Danio rerio tmpoa (Thymopoietin a) [Q5RGX2]

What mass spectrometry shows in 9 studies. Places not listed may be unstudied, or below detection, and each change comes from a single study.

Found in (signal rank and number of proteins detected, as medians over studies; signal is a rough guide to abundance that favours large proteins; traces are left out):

  larval trunk — no. 1000 of 5700 (1 study)
  embryo — no. 700 of 2700 (2 studies, 540 to 850)
  endothelial cells — no. 670 of 2000 (1 study)
  larva — no. 570 of 1300 (1 study)
  atrium — no. 1400 of 5300 (1 study)
  ventricle — no. 1500 of 5000 (1 study)
  PAC2 cells — no. 1900 of 6400 (1 study)
  eye — no. 1700 of 2700 (1 study)
  sperm — no. 2300 of 4700 (1 study)